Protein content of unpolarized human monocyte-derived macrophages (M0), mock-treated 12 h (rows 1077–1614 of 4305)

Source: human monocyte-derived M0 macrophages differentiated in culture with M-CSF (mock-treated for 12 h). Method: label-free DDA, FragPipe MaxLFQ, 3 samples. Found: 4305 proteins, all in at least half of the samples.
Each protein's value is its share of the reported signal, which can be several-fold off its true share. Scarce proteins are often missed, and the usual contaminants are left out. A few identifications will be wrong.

gene	amount (ppm)
WAS	130
H1-0	130
TMBIM6	130
MT-CO3	130
CBX3	130
RPA1	130
HIBADH	130
ALCAM	130
SRP72	130
ACTR10	130
LPCAT2	130
SRP68	130
NUCB2	130
ARRB1	130
SMS	130
CHP1	130
SKP1	130
ARSB	130
VPS26A	130
RNF13	130
ILVBL	130
EIF3I	130
UFL1	130
DYNC1LI1	130
TPR	130
ELMO2	130
SCP2	130
HINT1	130
SCAMP3	130
NCF1	130
SSB	130
NCKAP1L	130
RDH11	130
CACYBP	130
PFDN1	130
ANXA7	120
TMED5	120
RANBP2	120
HNRNPAB	120
ARCN1	120
DDX3X	120
PPP1R7	120
EIF2S2	120
MTPN	120
OAT	120
DDX17	120
LILRB3	120
SNX1	120
FKBP8	120
H1-10	120
SLC67A1	120
ALDH3B1	120
CNP	120
VPS41	120
PSMD14	120
PAFAH1B2	120
EIF4G1	120
YWHAH	120
MIA3	120
DHRS4	120
RTRAF	120
GSPT1	120
PSMC3	120
PEX14	120
RAB9A	120
PYCARD	120
NIPSNAP3A	120
RBM10	120
CSNK2B	120
ATP5MJ	120
MPP1	120
GGCT	120
CRYZ	120
EIF4H	120
HACD3	120
RBM39	120
FKBP4	120
CPM	120
GNAS	120
ALDH5A1	120
FLOT1	120
GCN1	120
TXNDC17	120
FLNB	120
SEC13	120
H2AX	120
PSMC6	120
HSD17B10	120
NAGLU	120
RECQL	120
RAB4B	120
ARAP1	120
WIPF1	120
ARL1	120
CLN6	120
SDF2L1	120
PRPF19	120
TRIM28	120
ITGA2B	120
EIF4E	120
ARHGAP4	120
GRHPR	120
PAFAH1B1	120
GSDME	120
SCFD1	120
OCIAD1	120
PDCD6	120
AP2B1	120
FCHO2	120
EIF1AX	110
MBOAT7	110
DDB1	110
YARS1	110
COPS6	110
NSDHL	110
TRIM47	110
TIMM50	110
EMC1	110
DOCK2	110
MPC2	110
DHRS1	110
FUS	110
STRAP	110
STK24	110
SEPTIN7	110
SNX3	110
CD48	110
AP1M1	110
PSMB9	110
UROD	110
FCGR1A	110
RTCB	110
TNFSF13	110
SNRNP70	110
CORO7	110
THBS1	110
HSPH1	110
RAB27A	110
BTF3L4	110
WDFY1	110
SPNS1	110
STIM1	110
SEC23A	110
PLGRKT	110
MANF	110
PSMD13	110
SEC63	110
DPM1	110
ACADS	110
PSMB2	110
TAP2	110
USP9X	110
CCDC93	110
EWSR1	110
VPS4B	110
SPARC	110
IGSF6	110
PYGB	110
GNG5	110
PSMD7	110
CKAP5	110
RAB35	110
PLOD1	110
WASHC2A	110
PGLS	110
SNX5	110
SRP14	110
GRPEL1	110
LSM3	110
PHKA2	110
GALM	110
RBM14	110
CMPK1	110
CALCOCO1	110
TMEM62	110
GHITM	110
EXOC4	110
DNPEP	110
ABR	110
MPDU1	110
LPP	110
CHCHD3	110
DERL1	110
NOMO3	110
SNAP23	110
CD163	110
DIABLO	110
USP14	110
PDPR	110
CAND1	110
LIMA1	100
UQCR10	100
HMGN1	100
ZC3HAV1	100
EIF4A3	100
SUCLG2	100
SNX27	100
SOD1	100
ARHGAP1	100
GSS	100
GLTP	100
NT5C2	100
FBL	100
SNX6	100
PCYOX1	100
HS2ST1	100
CMTM7	100
IST1	100
GMFB	100
RPS12	100
DPP3	100
CD276	100
F13A1	100
SPPL2A	100
SF3A1	100
ICMT	100
IMPDH2	100
SLC26A11	100
PSMD8	100
MYO1C	100
TMBIM1	100
COX5B	100
MX1	100
TXNL1	100
RAB42	100
OPA1	100
ITGA3	100
HPRT1	100
DEK	100
GGA2	100
STXBP3	100
APOBEC3A	100
HPCAL1	100
LXN	99
RAB5B	99
NUP93	99
NDUFS3	99
HMGCL	99
GORASP2	99
SRPRB	99
ACP1	99
ARHGEF2	99
SHTN1	99
SIDT2	99
RAB5A	99
ITGB3	98
SF3A3	98
MAPRE2	98
ABHD10	98
DDI2	98
SLAMF7	98
AP2A2	98
SWAP70	98
CPSF6	98
DDX1	98
DUSP3	98
USO1	97
TRAPPC3	97
AGK	97
CYBC1	97
PNP	97
LETM1	97
FAF2	97
MAT2A	97
HK3	97
DCTN1	97
TOM1L2	97
PLPP3	97
SEPTIN11	96
CNN2	96
EIF3CL	96
ADAM10	95
GGH	95
CD82	95
TOMM70	95
ACLY	95
UBE2V2	95
AP3B1	95
VMA21	95
GYG1	95
CERS2	95
ABCF1	94
ALYREF	94
SF1	94
RRAGA	94
ANKRD44	94
IDH3B	94
ERBIN	94
AK2	93
SELENOF	93
NDUFS1	93
ATP6V1F	93
TOP1	93
ARFGAP3	93
DNAJA1	93
SRC	93
EFTUD2	92
CCDC22	92
ARGLU1	92
DNPH1	92
FCGR2A	91
RRAGC	91
LAMTOR2	91
HMGN2	91
CRYL1	91
SNRPA	91
SNRPF	91
MAP2K2	91
GMPR2	91
ALG2	91
SGPL1	91
TBCA	90
CCDC47	90
TLE3	90
EIF3F	90
GPSM3	90
SMARCC2	90
SERPINH1	90
ACIN1	89
SRP9	89
SRRM2	89
OXSR1	89
EIF3H	89
PAXX	89
ACAT2	89
RHEB	89
AFG3L2	89
DOK3	89
SORBS3	88
SKAP2	88
STRIP1	88
CDK5RAP3	88
SRP54	88
ITGAV	88
PRAM1	88
VTI1B	87
NAPRT	87
DDX19B	87
SLC29A1	87
HTATIP2	87
PDCD10	87
AIMP1	87
PDE12	87
CTBP1	87
XPNPEP1	86
TMED4	86
ACBD3	86
ATP6AP2	86
SAR1B	86
LMNB2	86
CBX5	86
LAIR1	86
NOP56	86
ARHGEF1	86
GDI1	86
INPPL1	85
GBE1	85
EHD1	85
AKT2	85
TGM2	85
AUP1	85
DERA	85
SDS	85
TBC1D15	85
STEAP3	84
ADSS2	84
KDSR	84
FAH	84
EXOC6	84
LMBRD1	84
DNAJC13	84
COPE	84
MAPK14	84
EVI2B	84
RCC2	83
SF3B3	83
PRPF40A	83
EXOC7	83
EEA1	83
TTLL12	83
HSDL2	83
GOLGB1	83
ATG3	83
ALDH16A1	83
SMAD2	83
PDS5B	83
TNS3	83
TMX2	83
TYROBP	83
PRKAR2A	83
SUCLA2	82
SLC27A3	82
OSTM1	82
PIK3AP1	82
PEA15	82
SF3B2	82
SGSH	82
ATP1B1	82
PBDC1	82
PARP4	82
SF3B1	82
PSTPIP1	82
RCN1	82
ELAVL1	82
CLIC4	82
ANKFY1	81
TMT1A	81
APRT	81
NAPG	81
ACO1	81
AP3M1	80
SNTB1	80
ARHGAP17	80
TMEM192	80
TACC1	80
FIG4	80
HDHD5	80
RAB13	80
GFPT1	80
APOL2	80
AKR7A2	80
SNRPA1	80
VWA5A	80
DIAPH1	80
KDELR1	80
FAM162A	80
NADK	79
DCXR	79
AZU1	79
STRN	79
IL16	79
ATIC	79
RAD50	79
SNX18	79
ADAR	79
YKT6	78
TLR8	78
NDUFS2	78
CDIPT	78
SARS1	78
PLAU	78
TAF15	78
TRIM21	78
PARVG	78
FDPS	78
SON	77
GNAQ	77
PON2	77
QDPR	77
HS1BP3	77
PABPN1	77
RRAS	77
GCA	77
ADA	77
FKBP3	77
RPL36	76
LCP2	76
CHID1	76
SCAMP4	76
DHX15	76
WDR91	76
OLA1	76
EXOC1	76
RSL1D1	76
SNX9	76
TARDBP	76
ANTXR2	76
DDX23	75
NFAM1	75
RIN3	75
CAD	75
PNKD	75
MYO1E	75
TMEM63A	75
PLXNC1	75
MTX1	75
SRPRA	75
PPP1R18	75
PSMD12	75
ABHD16A	75
NAP1L4	75
ISG15	75
FUNDC2	75
EIF5	75
PRKCD	74
ATP5F1E	74
RBM8A	74
NDUFV1	74
SLC4A2	74
DDRGK1	74
BAG6	74
NDUFA10	74
ETF1	74
PITPNA	74
SRPK2	73
SAMM50	73
THEMIS2	73
BOLA2	73
NBEAL2	73
CHD4	73
CLN5	73
DDX6	73
TPMT	73
ETHE1	73
CPSF2	73
G3BP2	72
LILRA2	72
INF2	72
OS9	72
RAB3GAP2	72
SNRPB	72
CSK	72
HIBCH	72
PSMD9	72
TOMM22	72
CMTM6	72
LBR	72
DKC1	72
CAPRIN1	72
TAP1	71
VAMP7	71
STX8	71
RO60	71
AGFG1	71
SRSF10	71
EIF6	71
TFG	71
ABCD3	71
CTBS	71
CEBPZ	71
ATP13A1	71
SLC15A4	71
NIBAN2	71
PLD1	71
BLMH	70
SUPT16H	70
POLR2B	70
ARL8A	70